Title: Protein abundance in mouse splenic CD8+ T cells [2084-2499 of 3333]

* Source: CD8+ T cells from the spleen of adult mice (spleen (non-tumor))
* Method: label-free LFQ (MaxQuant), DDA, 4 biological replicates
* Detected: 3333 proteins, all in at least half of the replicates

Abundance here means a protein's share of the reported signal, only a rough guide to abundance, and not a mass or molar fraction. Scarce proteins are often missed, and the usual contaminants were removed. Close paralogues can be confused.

Card11 (Caspase recruitment domain-containing protein 11): 21 ppm; Smarcd2 (SWI/SNF-related matrix-associated actin-dependent regulator of chromatin subfamily D member 2): 21 ppm; Crtc3 (CREB-regulated transcription coactivator 3): 21 ppm; Aftph (Aftiphilin): 21 ppm; Ndufb4 (NADH dehydrogenase [ubiquinone] 1 beta subcomplex subunit 4): 21 ppm; Dnajc3 (DnaJ homolog subfamily C member 3): 21 ppm; Rsu1 (Ras suppressor protein 1): 21 ppm; Camk1d (Calcium/calmodulin-dependent protein kinase type 1D): 21 ppm; Niban1 (Protein Niban 1): 21 ppm; Mmut (Methylmalonyl-CoA mutase, mitochondrial): 21 ppm; Gbe1 (1,4-alpha-glucan-branching enzyme): 21 ppm; Tm9sf2 (Transmembrane 9 superfamily member 2): 20 ppm, found in 3 of 4; Rsf1 (Remodeling and spacing factor 1): 20 ppm; Stk10 (Serine/threonine-protein kinase 10): 20 ppm; Xab2 (Pre-mRNA-splicing factor SYF1): 20 ppm; Trappc3 (Trafficking protein particle complex subunit 3): 20 ppm; Dph5 (Diphthine methyl ester synthase): 20 ppm; Emc8 (ER membrane protein complex subunit 8): 20 ppm, found in 3 of 4; Tcf7 (Transcription factor 7): 20 ppm; Gsk3b (Glycogen synthase kinase-3 beta): 20 ppm; Dpp4 (Dipeptidyl peptidase 4): 20 ppm; Mcts1/Mcts2 (Malignant T-cell-amplified sequence 1): 20 ppm; Polr2d (DNA-directed RNA polymerase II subunit RPB4): 20 ppm; Trim21 (E3 ubiquitin-protein ligase TRIM21): 20 ppm; Ints14 (Integrator complex subunit 14): 20 ppm; Ptpn1 (Tyrosine-protein phosphatase non-receptor type 1): 20 ppm, found in 3 of 4.
Mrto4 (mRNA turnover protein 4 homolog): 20 ppm; Pus7 (Pseudouridylate synthase 7 homolog): 20 ppm; Fryl (FRY like transcription coactivator): 20 ppm; Ppp4r2 (Serine/threonine-protein phosphatase 4 regulatory subunit 2): 20 ppm; Paxbp1 (PAX3- and PAX7-binding protein 1): 20 ppm; Lamtor2 (Ragulator complex protein LAMTOR2): 20 ppm; Gga1 (ADP-ribosylation factor-binding protein GGA1): 20 ppm; Max (Protein max): 20 ppm; Rpl37a (Large ribosomal subunit protein eL43): 20 ppm; Sart1 (U4/U6.U5 tri-snRNP-associated protein 1): 20 ppm; Terf2ip (Telomeric repeat-binding factor 2-interacting protein 1): 20 ppm; Atp6v1g1 (V-type proton ATPase subunit G 1): 20 ppm; Cnot9 (CCR4-NOT transcription complex subunit 9): 20 ppm; Tnip1 (TNFAIP3-interacting protein 1): 20 ppm; Scrn2 (Secernin-2): 20 ppm; Vps26a (Vacuolar protein sorting-associated protein 26A): 20 ppm; Ncbp2 (Nuclear cap-binding protein subunit 2): 20 ppm; Zw10 (Centromere/kinetochore protein zw10 homolog): 20 ppm; Spag7 (Sperm-associated antigen 7): 20 ppm, found in 3 of 4; Parp14 (Protein mono-ADP-ribosyltransferase PARP14): 20 ppm; Fth1 (Ferritin heavy chain): 20 ppm; Ylpm1 (YLP motif-containing protein 1): 20 ppm; Blvrb (Flavin reductase (NADPH)): 20 ppm; Ebna1bp2 (Probable rRNA-processing protein EBP2): 19 ppm; Ric8a (Chaperone Ric-8A): 19 ppm; Ppp4r3b (Serine/threonine-protein phosphatase 4 regulatory subunit 3B): 19 ppm.
Pex39 (Peroxisomal biogenesis factor 39): 19 ppm; Inpp4b (Type II inositol 3,4-bisphosphate 4-phosphatase): 19 ppm; Inip (SOSS complex subunit C): 19 ppm; Galns (N-acetylgalactosamine-6-sulfatase): 19 ppm; Wrnip1 (ATPase WRNIP1): 19 ppm; Bysl (Bystin): 19 ppm; Q9CRC3 (UPF0235 protein C15orf40 homolog): 19 ppm; Unc45a (Protein unc-45 homolog A): 19 ppm; Ggps1 (Geranylgeranyl pyrophosphate synthase): 19 ppm; Pcyt2 (Ethanolamine-phosphate cytidylyltransferase): 19 ppm; Adi1 (Acireductone dioxygenase): 19 ppm; Taf5 (Transcription initiation factor TFIID subunit 5): 19 ppm; Arglu1 (Arginine and glutamate-rich protein 1): 19 ppm; Skic3 (Superkiller complex protein 3): 19 ppm; Fntb (Protein farnesyltransferase subunit beta): 19 ppm; Cul2 (Cullin-2): 19 ppm; Selenof (Selenoprotein F): 19 ppm; Acot13 (Acyl-coenzyme A thioesterase 13): 19 ppm; Prcc (Papillary Renal Cell carcinoma (Translocation-associated)): 19 ppm; Prex1 (Phosphatidylinositol 3,4,5-trisphosphate-dependent Rac exchanger 1 protein): 19 ppm; Elp1 (Elongator complex protein 1): 19 ppm; Setd7 (Histone-lysine N-methyltransferase SETD7): 19 ppm, found in 3 of 4; Aarsd1 (Alanyl-tRNA editing protein Aarsd1): 19 ppm; Zgpat (Zinc finger CCCH-type with G patch domain-containing protein): 19 ppm; Gfm1 (Elongation factor G, mitochondrial): 19 ppm; Oard1 (ADP-ribose glycohydrolase OARD1): 19 ppm.
Hvcn1 (Voltage-gated hydrogen channel 1): 19 ppm; Ube2g1 (Ubiquitin-conjugating enzyme E2 G1): 19 ppm; Ca2 (Carbonic anhydrase 2): 19 ppm; Tbcd (Tubulin-specific chaperone D): 19 ppm; Ap2s1 (AP-2 complex subunit sigma): 18 ppm; Ube2h (Ubiquitin-conjugating enzyme E2 H): 18 ppm; Hint2 (Adenosine 5'-monophosphoramidase HINT2): 18 ppm; Cars1 (Cysteine--tRNA ligase, cytoplasmic): 18 ppm; Ggact (Gamma-glutamylaminecyclotransferase): 18 ppm, found in 3 of 4; Aamdc (Mth938 domain-containing protein): 18 ppm; Arfgap2 (ADP-ribosylation factor GTPase-activating protein 2): 18 ppm; 9930111J21Rik2 (RIKEN cDNA 9930111J21 gene 2): 18 ppm; Syap1 (Synapse-associated protein 1): 18 ppm; Wdr74 (WD repeat-containing protein 74): 18 ppm; Naa15 (N-alpha-acetyltransferase 15, NatA auxiliary subunit): 18 ppm; Gapvd1 (GTPase-activating protein and VPS9 domain-containing protein 1): 18 ppm; Pag1 (Phosphoprotein associated with glycosphingolipid-enriched microdomains 1): 18 ppm; Akap8l (A-kinase anchor protein 8-like): 18 ppm; Pih1d1 (PIH1 domain-containing protein 1): 18 ppm; Myef2 (Myelin expression factor 2): 18 ppm; Rps6ka1 (Ribosomal protein S6 kinase alpha-1): 18 ppm; Acaca (Acetyl-CoA carboxylase 1): 18 ppm; Slirp (SRA stem-loop-interacting RNA-binding protein, mitochondrial): 18 ppm; Pnpt1 (Polyribonucleotide nucleotidyltransferase 1, mitochondrial): 18 ppm; Oxsm (3-oxoacyl-[acyl-carrier-protein] synthase, mitochondrial): 18 ppm; Ntan1 (Protein N-terminal asparagine amidohydrolase): 18 ppm, found in 3 of 4.
Dis3l2 (DIS3-like exonuclease 2): 18 ppm; Oga (Protein O-GlcNAcase): 18 ppm; Mphosph6 (M-phase phosphoprotein 6): 18 ppm; Serpinb6 (Serpin B6): 18 ppm; Jup/Ctnnb1 (Junction plakoglobin): 18 ppm, found in 3 of 4; Sdf2l1 (Stromal cell-derived factor 2-like protein 1): 18 ppm; Ss18 (Protein SSXT): 18 ppm; Acy1 (Aminoacylase-1): 18 ppm; Cdk5 (Cyclin-dependent kinase 5): 18 ppm; Safb2 (Scaffold attachment factor B2): 18 ppm; Hnrnph3 (Heterogeneous nuclear ribonucleoprotein H3): 18 ppm; Lamp1 (Lysosome-associated membrane glycoprotein 1): 18 ppm; Mrps22 (Small ribosomal subunit protein mS22): 18 ppm; Cnot3 (CCR4-NOT transcription complex subunit 3): 18 ppm; Scaf8 (SR-related and CTD-associated factor 8): 18 ppm; Dnaja4 (DnaJ homolog subfamily A member 4): 18 ppm; Atad2 (ATPase family AAA domain-containing protein 2): 18 ppm; Gid8 (Glucose-induced degradation protein 8 homolog): 18 ppm; Serbp1 (SERPINE1 mRNA-binding protein 1): 18 ppm; Pacsin1 (Protein kinase C and casein kinase substrate in neurons protein 1): 18 ppm; Cetn2 (Centrin-2): 18 ppm; Rraga/Rragb (Ras-related GTP-binding protein A): 18 ppm; Tmed9 (Transmembrane emp24 domain-containing protein 9): 18 ppm; Hsbp1 (Heat shock factor-binding protein 1): 18 ppm; Mycbp (c-Myc-binding protein): 18 ppm; Eci2 (Enoyl-CoA delta isomerase 2): 18 ppm.
Ubqln4 (Ubiquilin-4): 18 ppm; Eipr1 (EARP and GARP complex-interacting protein 1): 18 ppm; Mcrip1 (Mapk-regulated corepressor-interacting protein 1): 18 ppm; Sec16a (Protein transport protein Sec16A): 17 ppm; Ccs (Copper chaperone for superoxide dismutase): 17 ppm; Rcn1 (Reticulocalbin-1): 17 ppm; Dcaf1 (DDB1- and CUL4-associated factor 1): 17 ppm; Tfip11 (Tuftelin-interacting protein 11): 17 ppm; Tbl1x (F-box-like/WD repeat-containing protein TBL1X): 17 ppm; Atad2b (ATPase family, AAA domain containing 2B): 17 ppm, found in 3 of 4; Phax (Phosphorylated adapter RNA export protein): 17 ppm, found in 3 of 4; FAM120A (Constitutive coactivator of PPAR-gamma-like protein 1): 17 ppm; Ndufa7 (NADH dehydrogenase [ubiquinone] 1 alpha subcomplex subunit 7): 17 ppm; Armc7 (Armadillo repeat-containing protein 7): 17 ppm; Leo1 (RNA polymerase-associated protein LEO1): 17 ppm; Commd2 (COMM domain-containing protein 2): 17 ppm; Ublcp1 (Ubiquitin-like domain-containing CTD phosphatase 1): 17 ppm; Sh2d2a (SH2 domain-containing protein 2A): 17 ppm; Nqo2 (Ribosyldihydronicotinamide dehydrogenase [quinone]): 17 ppm; Plbd2 (Putative phospholipase B-like 2): 17 ppm; Snw1 (SNW domain-containing protein 1): 17 ppm; Timm50 (Mitochondrial import inner membrane translocase subunit TIM50): 17 ppm; Basp1 (Brain acid soluble protein 1): 17 ppm; Itgae (Integrin alpha-E): 17 ppm; Msi2 (RNA-binding protein Musashi homolog 2): 17 ppm; Gatd1 (Glutamine amidotransferase-like class 1 domain-containing protein 1): 17 ppm.
Nup153 (Nuclear pore complex protein Nup153): 17 ppm; Ap3m1 (AP-3 complex subunit mu-1): 17 ppm; Hgs (Hepatocyte growth factor-regulated tyrosine kinase substrate): 17 ppm; Grap (GRB2-related adapter protein): 17 ppm; Frmd8 (FERM domain-containing protein 8): 17 ppm; Cep43 (Centrosomal protein 43): 17 ppm; Sqstm1 (Sequestosome-1): 17 ppm; Rufy1 (RUN and FYVE domain-containing protein 1): 17 ppm; Htra2 (Serine protease HTRA2, mitochondrial): 17 ppm; Swi5 (DNA repair protein SWI5 homolog): 17 ppm, found in 3 of 4; Lrpap1 (Alpha-2-macroglobulin receptor-associated protein): 17 ppm; Cpsf7 (Cleavage and polyadenylation specificity factor subunit 7): 17 ppm; Atp6v1e1 (V-type proton ATPase subunit E 1): 17 ppm; Foxo1 (Forkhead box protein O1): 17 ppm; Isg20 (Interferon-stimulated gene 20 kDa protein): 16 ppm; Strn4 (Striatin-4): 16 ppm; Wbp2 (WW domain-binding protein 2): 16 ppm; Mtarc2 (Mitochondrial amidoxime reducing component 2): 16 ppm; Pex19 (Peroxisomal biogenesis factor 19): 16 ppm; Eif2a (Eukaryotic translation initiation factor 2A): 16 ppm; Mtfr1l (Mitochondrial fission regulator 1-like): 16 ppm; Ube2z (Ubiquitin-conjugating enzyme E2 Z): 16 ppm, found in 2 of 4; Adpgk (ADP-dependent glucokinase): 16 ppm; Ndufc2 (NADH dehydrogenase [ubiquinone] 1 subunit C2): 16 ppm; Wdr70 (WD repeat-containing protein 70): 16 ppm; Vps35l (VPS35 endosomal protein-sorting factor-like): 16 ppm.
Arfgef1 (Brefeldin A-inhibited guanine nucleotide-exchange protein 1): 16 ppm; Fgfr1op2 (FGFR1 oncogene partner 2 homolog): 16 ppm; Wdr55 (WD repeat-containing protein 55): 16 ppm; Syne1 (Nesprin-1): 16 ppm; Arap1 (Arf-GAP with Rho-GAP domain, ANK repeat and PH domain-containing protein 1): 16 ppm; 1110059G10Rik (Uncharacterized protein KIAA1143 homolog): 16 ppm; Arid4a (AT-rich interactive domain-containing protein 4A): 16 ppm; Dctpp1 (dCTP pyrophosphatase 1): 16 ppm; Taf10 (Transcription initiation factor TFIID subunit 10): 16 ppm; Cst3 (Cystatin-C): 16 ppm, found in 3 of 4; Rab4b (Ras-related protein Rab-4B): 16 ppm; Dennd4c (DENN domain-containing protein 4C): 16 ppm; Zc3hc1 (Zinc finger C3HC-type protein 1): 16 ppm; Tubgcp2 (Gamma-tubulin complex component 2): 16 ppm; Ints7 (Integrator complex subunit 7): 16 ppm; Myo18a (Unconventional myosin-XVIIIa): 16 ppm; Nudcd3 (NudC domain-containing protein 3): 16 ppm, found in 3 of 4; Tp53bp1 (TP53-binding protein 1): 16 ppm; Camk4 (Calcium/calmodulin-dependent protein kinase type IV): 16 ppm; Rabggta (Geranylgeranyl transferase type-2 subunit alpha): 16 ppm; Diablo (Diablo IAP-binding mitochondrial protein): 16 ppm; Sars2 (Serine--tRNA ligase, mitochondrial): 16 ppm; Amdhd2 (N-acetylglucosamine-6-phosphate deacetylase): 16 ppm; Irf9 (Interferon regulatory factor 9): 16 ppm; Arl8a (ADP-ribosylation factor-like protein 8A): 16 ppm; Agk (Acylglycerol kinase, mitochondrial): 16 ppm.
Anapc5 (Anaphase-promoting complex subunit 5): 16 ppm; Abcd3 (ATP-binding cassette sub-family D member 3): 16 ppm; Rbck1 (RanBP-type and C3HC4-type zinc finger-containing protein 1): 16 ppm; Rpap3 (RNA polymerase II-associated protein 3): 16 ppm; Flad1 (FAD synthase): 16 ppm; Cwc27 (Spliceosome-associated protein CWC27 homolog): 16 ppm; Irak4 (Interleukin-1 receptor-associated kinase 4): 16 ppm; Pdpr (Pyruvate dehydrogenase phosphatase regulatory subunit, mitochondrial): 16 ppm; Tbce (Tubulin-specific chaperone E): 16 ppm; Smg1 (Serine/threonine-protein kinase SMG1): 16 ppm, found in 2 of 4; Pin4 (Peptidyl-prolyl cis-trans isomerase NIMA-interacting 4): 16 ppm; Phrf1 (PHD and RING finger domain-containing protein 1): 16 ppm, found in 3 of 4; P4ha1 (Prolyl 4-hydroxylase subunit alpha-1): 16 ppm, found in 2 of 4; Fn3krp (Ketosamine-3-kinase): 16 ppm; Ppp1r21 (Protein phosphatase 1 regulatory subunit 21): 15 ppm; Pym1 (Partner of Y14 and mago): 15 ppm; Mrpl37 (Large ribosomal subunit protein mL37): 15 ppm; Saal1 (Protein SAAL1): 15 ppm; Rftn1 (Raftlin): 15 ppm; Nfs1 (Cysteine desulfurase): 15 ppm, found in 3 of 4; Aacs (Acetoacetyl-CoA synthetase): 15 ppm; Ythdf2 (YTH domain-containing family protein 2): 15 ppm; Acp6 (Lysophosphatidic acid phosphatase type 6): 15 ppm; Ufl1 (E3 UFM1-protein ligase 1): 15 ppm; Lrba (Lipopolysaccharide-responsive and beige-like anchor protein): 15 ppm; Nol7 (U3 small nucleolar RNA-associated protein NOL7): 15 ppm.
Ap2m1 (AP-2 complex subunit mu): 15 ppm; Apaf1 (Apoptotic protease-activating factor 1): 15 ppm; Tut1 (Speckle targeted PIP5K1A-regulated poly(A) polymerase): 15 ppm; Dyrk1a (Dual specificity tyrosine-phosphorylation-regulated kinase 1A): 15 ppm; Lsm1 (U6 snRNA-associated Sm-like protein LSm1): 15 ppm; Mnat1 (CDK-activating kinase assembly factor MAT1): 15 ppm; Elmo2 (Engulfment and cell motility protein 2): 15 ppm; Cpsf4 (Cleavage and polyadenylation specificity factor subunit 4): 15 ppm; Sun2 (SUN domain-containing protein 2): 15 ppm; Sap18 (Histone deacetylase complex subunit SAP18): 15 ppm; Erbin (Erbin): 15 ppm; Gigyf2 (GRB10-interacting GYF protein 2): 15 ppm; Slc44a2 (Choline transporter-like protein 2): 15 ppm; Dffb (DNA fragmentation factor subunit beta): 15 ppm; Samm50 (Sorting and assembly machinery component 50 homolog): 15 ppm, found in 3 of 4; Hsd17b8 ((3R)-3-hydroxyacyl-CoA dehydrogenase): 15 ppm; Mtmr6 (Phosphatidylinositol-3,5-bisphosphate 3-phosphatase MTMR6): 15 ppm, found in 3 of 4; Abcf3 (ATP-binding cassette sub-family F member 3): 15 ppm; Vamp8 (Vesicle-associated membrane protein 8): 15 ppm; Spart (Spartin): 15 ppm; Osbpl11 (Oxysterol-binding protein-related protein 11): 15 ppm; Lactb2 (Endoribonuclease LACTB2): 15 ppm; Mavs (Mitochondrial antiviral-signaling protein): 15 ppm, found in 3 of 4; Cd2 (T-cell surface antigen CD2): 15 ppm; Ubr4 (E3 ubiquitin-protein ligase UBR4): 15 ppm; Fto (Alpha-ketoglutarate-dependent dioxygenase FTO): 15 ppm.
Exoc7 (Exocyst complex component 7): 15 ppm; Prpf39 (Pre-mRNA-processing factor 39): 15 ppm; Armc10 (Armadillo repeat-containing protein 10): 15 ppm, found in 3 of 4; Gsk3a (Glycogen synthase kinase-3 alpha): 15 ppm; Ncbp3 (Nuclear cap-binding protein subunit 3): 15 ppm; Ubxn6 (UBX domain-containing protein 6): 15 ppm; Nln (Neurolysin, mitochondrial): 15 ppm; Ankrd10 (Ankyrin repeat domain-containing protein 10): 15 ppm; Paip1 (Polyadenylate-binding protein-interacting protein 1): 15 ppm; Ints4 (Integrator complex subunit 4): 15 ppm; Slc25a13 (Electrogenic aspartate/glutamate antiporter SLC25A13, mitochondrial): 15 ppm; Itch (E3 ubiquitin-protein ligase Itchy): 15 ppm, found in 3 of 4; Ubr7 (Putative E3 ubiquitin-protein ligase UBR7): 15 ppm; Men1 (Menin): 15 ppm; Vma22 (Vacuolar ATPase assembly protein VMA22): 15 ppm; Thoc7 (THO complex subunit 7 homolog): 15 ppm; Edc3 (Enhancer of mRNA-decapping protein 3): 15 ppm; Usp48 (Ubiquitin carboxyl-terminal hydrolase 48): 15 ppm; Birc6 (Dual E2 ubiquitin-conjugating enzyme/E3 ubiquitin-protein ligase BIRC6): 15 ppm; Cdc16 (Cell division cycle protein 16 homolog): 15 ppm; Rel (Proto-oncogene c-Rel): 15 ppm; Haao (3-hydroxyanthranilate 3,4-dioxygenase): 15 ppm; Trmt6 (tRNA (adenine(58)-N(1))-methyltransferase non-catalytic subunit TRM6): 15 ppm; Hypk (Huntingtin-interacting protein K): 15 ppm, found in 3 of 4; Eif4ebp2 (Eukaryotic translation initiation factor 4E-binding protein 2): 15 ppm; Fbxo22 (F-box only protein 22): 15 ppm.
Arhgap15 (Rho GTPase-activating protein 15): 15 ppm; Chmp5 (Charged multivesicular body protein 5): 15 ppm; Tomm70 (Mitochondrial import receptor subunit TOM70): 15 ppm, found in 3 of 4; Kat8 (Histone acetyltransferase KAT8): 15 ppm; Vps16 (Vacuolar protein sorting-associated protein 16 homolog): 15 ppm; Nop16 (Nucleolar protein 16): 15 ppm; Gbp5 (Guanylate-binding protein 5): 15 ppm; Pacsin2 (Protein kinase C and casein kinase substrate in neurons protein 2): 14 ppm; Malt1 (Mucosa-associated lymphoid tissue lymphoma translocation protein 1 homolog): 14 ppm; Ap3d1 (AP-3 complex subunit delta-1): 14 ppm; Snf8 (Vacuolar-sorting protein SNF8): 14 ppm, found in 3 of 4; Mrps27 (Small ribosomal subunit protein mS27): 14 ppm; Gimap3/Gimap5 (GTPase IMAP family member 3): 14 ppm; Hdac7 (Histone deacetylase 7): 14 ppm; Ythdf3 (YTH domain-containing family protein 3): 14 ppm; Srek1 (Splicing regulatory glutamine/lysine-rich protein 1): 14 ppm; Urod (Uroporphyrinogen decarboxylase): 14 ppm; Vps26c (Vacuolar protein sorting-associated protein 26C): 14 ppm; Dnaja3 (DnaJ homolog subfamily A member 3, mitochondrial): 14 ppm; Galm (Galactose mutarotase): 14 ppm; Tnks1bp1 (182 kDa tankyrase-1-binding protein): 14 ppm, found in 3 of 4; Chm (Rab proteins geranylgeranyltransferase component A 1): 14 ppm; Gpatch8 (G patch domain-containing protein 8): 14 ppm; Rps19bp1 (Active regulator of SIRT1): 14 ppm; Eef1akmt1 (EEF1A lysine methyltransferase 1): 14 ppm; Smyd5 (Protein-lysine N-trimethyltransferase SMYD5): 14 ppm, found in 3 of 4.
Poldip2 (Polymerase delta-interacting protein 2): 14 ppm; Pus1 (Pseudouridylate synthase 1 homolog): 14 ppm; Fam136a (Protein FAM136A): 14 ppm; Echdc1 (Ethylmalonyl-CoA decarboxylase): 14 ppm; Drg1 (Developmentally-regulated GTP-binding protein 1): 14 ppm; Cul1 (Cullin-1): 14 ppm, found in 3 of 4; Gtf3c4 (General transcription factor 3C polypeptide 4): 14 ppm; Nt5c2 (Cytosolic purine 5'-nucleotidase): 14 ppm; Lrch1 (Leucine-rich repeat and calponin homology domain-containing protein 1): 14 ppm; Dck (Deoxycytidine kinase): 14 ppm; Efl1 (Elongation factor-like GTPase 1): 14 ppm; Ikzf3 (Zinc finger protein Aiolos): 14 ppm, found in 3 of 4; Mvd (Diphosphomevalonate decarboxylase): 14 ppm; Ppm1b (Protein phosphatase 1B): 14 ppm; Gclm (Glutamate--cysteine ligase regulatory subunit): 14 ppm, found in 3 of 4; Naga (Alpha-N-acetylgalactosaminidase): 14 ppm; Vps18 (Vacuolar protein sorting-associated protein 18 homolog): 14 ppm; Traf5 (TNF receptor-associated factor 5): 14 ppm; Mpi (Mannose-6-phosphate isomerase): 14 ppm; Kdm2a (Lysine-specific demethylase 2A): 14 ppm; Clasp1 (CLIP-associating protein 1): 14 ppm; Golph3 (Golgi phosphoprotein 3): 14 ppm; Qtrt2 (Queuine tRNA-ribosyltransferase accessory subunit 2): 14 ppm; Tbk1 (Serine/threonine-protein kinase TBK1): 14 ppm; Cryzl1 (Quinone oxidoreductase-like protein 1): 14 ppm; Dlgap4 (Disks large-associated protein 4): 14 ppm.
Dap3 (Small ribosomal subunit protein mS29): 14 ppm; Gatad2a (Transcriptional repressor p66 alpha): 14 ppm; Pus10 (tRNA pseudouridine synthase Pus10): 14 ppm; Tubgcp3 (Gamma-tubulin complex component 3): 13 ppm, found in 3 of 4; Rab18 (Ras-related protein Rab-18): 13 ppm; Lbh (Protein LBH): 13 ppm, found in 3 of 4; Utp25 (U3 small nucleolar RNA-associated protein 25 homolog): 13 ppm; Fhip2a (FHF complex subunit HOOK interacting protein 2A): 13 ppm; Fhl3 (Four and a half LIM domains protein 3): 13 ppm; Bag1 (BAG family molecular chaperone regulator 1): 13 ppm, found in 3 of 4; Chtop (Chromatin target of PRMT1 protein): 13 ppm; Smc6 (Structural maintenance of chromosomes protein 6): 13 ppm; Rock2 (Rho-associated protein kinase 2): 13 ppm; Stam (Signal transducing adapter molecule 1): 13 ppm; Dennd10 (DENN domain-containing protein 10): 13 ppm, found in 3 of 4; Pip4k2b (Phosphatidylinositol 5-phosphate 4-kinase type-2 beta): 13 ppm; Gcdh (Glutaryl-CoA dehydrogenase, mitochondrial): 13 ppm; Hook3 (Protein Hook homolog 3): 13 ppm; Rab1a (Ras-related protein Rab-1A): 13 ppm; Hsdl1 (Inactive hydroxysteroid dehydrogenase-like protein 1): 13 ppm; Taf15 (TAF15 RNA polymerase II, TATA box binding protein (TBP)-associated factor): 13 ppm; Atf7ip (Activating transcription factor 7-interacting protein 1): 13 ppm, found in 3 of 4; Cnpy4 (Protein canopy homolog 4): 13 ppm; Hscb (Iron-sulfur cluster co-chaperone protein HscB): 13 ppm; Q8VE95 (UPF0598 protein C8orf82 homolog): 13 ppm; Abraxas1 (BRCA1-A complex subunit Abraxas 1): 13 ppm.
Rpia (Ribose-5-phosphate isomerase): 13 ppm; Kat7 (Histone acetyltransferase KAT7): 13 ppm; Cpt2 (Carnitine O-palmitoyltransferase 2, mitochondrial): 13 ppm; Engase (Cytosolic endo-beta-N-acetylglucosaminidase): 13 ppm; Znf593 (Zinc finger protein 593): 13 ppm; Tbc1d17 (TBC1 domain family member 17): 13 ppm; Omd (Osteomodulin): 13 ppm; Zmiz1 (Zinc finger MIZ domain-containing protein 1): 13 ppm; Phf23 (PHD finger protein 23): 13 ppm; Trpv2 (Transient receptor potential cation channel subfamily V member 2): 13 ppm, found in 3 of 4; Ovca2 (Esterase OVCA2): 13 ppm, found in 3 of 4; Stambp (STAM-binding protein): 13 ppm, found in 3 of 4; Nfyb (Nuclear transcription factor Y subunit beta): 13 ppm, found in 3 of 4; Asah1 (Acid ceramidase): 13 ppm; Pacs1 (Phosphofurin acidic cluster sorting protein 1): 13 ppm; Tap2 (Antigen peptide transporter 2): 13 ppm; Lat (Linker for activation of T-cells family member 1): 13 ppm, found in 3 of 4; Prkaca (cAMP-dependent protein kinase catalytic subunit alpha): 13 ppm; Hmbs (Porphobilinogen deaminase): 13 ppm; Sde2 (Splicing regulator SDE2): 13 ppm; Ddx56 (Probable ATP-dependent RNA helicase DDX56): 13 ppm; Arsb (Arylsulfatase B): 13 ppm; Ccnt1 (Cyclin-T1): 13 ppm; Ech1 (Delta(3,5)-Delta(2,4)-dienoyl-CoA isomerase, mitochondrial): 13 ppm; Dcp1b (mRNA-decapping enzyme 1B): 13 ppm; Exoc1 (Exocyst complex component 1): 13 ppm.
Mccc2 (Methylcrotonoyl-CoA carboxylase beta chain, mitochondrial): 13 ppm; Wdr36 (WD repeat domain 36): 13 ppm; Mapkapk2 (MAP kinase-activated protein kinase 2): 13 ppm, found in 3 of 4; Brk1 (Protein BRICK1): 13 ppm; Hdac3 (Histone deacetylase 3): 13 ppm; Psmg4 (Proteasome assembly chaperone 4): 13 ppm; Znrd2 (Protein ZNRD2): 13 ppm; Prmt3 (Protein arginine N-methyltransferase 3): 13 ppm; Znf622 (Cytoplasmic 60S subunit biogenesis factor ZNF622): 13 ppm; Zmynd8 (Zinc finger, MYND-type containing 8): 13 ppm; Bcl10 (B-cell lymphoma/leukemia 10): 13 ppm; Prkcd (Protein kinase C delta type): 13 ppm; Endog (Endonuclease G, mitochondrial): 12 ppm; Emb (Embigin): 12 ppm, found in 3 of 4; Ufsp2 (Ufm1-specific protease 2): 12 ppm, found in 3 of 4; Ubl7 (Ubiquitin-like protein 7): 12 ppm, found in 3 of 4; Eif4e2 (Eukaryotic translation initiation factor 4E type 2): 12 ppm; Xrcc1 (DNA repair protein XRCC1): 12 ppm; Stn1 (CST complex subunit STN1): 12 ppm; Setd3 (Actin-histidine N-methyltransferase): 12 ppm; Cnot7 (CCR4-NOT transcription complex subunit 7): 12 ppm; Cltb (Clathrin light chain B): 12 ppm; Hagh (Hydroxyacylglutathione hydrolase, mitochondrial): 12 ppm; Rhof (Rho-related GTP-binding protein RhoF): 12 ppm; Gnl1 (Guanine nucleotide-binding protein-like 1): 12 ppm; Kdm6a (Lysine-specific demethylase 6A): 12 ppm, found in 3 of 4.